## PE 39:8

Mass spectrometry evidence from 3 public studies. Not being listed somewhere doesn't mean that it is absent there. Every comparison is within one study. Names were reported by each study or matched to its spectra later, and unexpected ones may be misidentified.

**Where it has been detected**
skeletal muscle (Mus musculus) | 2 studies
sciatic nerve (Mus musculus) | 1 study
liver (Mus musculus) | 1 study